Danio rerio anln (Anillin) [A0A286Y917]

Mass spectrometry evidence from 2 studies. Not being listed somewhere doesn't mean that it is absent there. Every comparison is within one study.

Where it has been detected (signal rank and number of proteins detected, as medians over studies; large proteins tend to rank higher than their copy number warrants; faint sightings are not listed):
• embryo	no. 2000 of 3800 (1 study)
• PAC2 cells	no. 2700 of 6400 (1 study)

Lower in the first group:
• zebrafish PAC2 embryonic cell line cultured cells; day 14 (stationary phase) vs day 8 (exponential phase): 5-fold (n=4)
• zebrafish PAC2 embryonic cell line cultured cells; day 28 (late stationary phase) vs day 4 (early exponential phase): 8.2-fold (n=3)
• zebrafish PAC2 embryonic cell line cultured cells; day 18 (early stationary phase) vs day 7 (mid-exponential phase): 7-fold (n=3)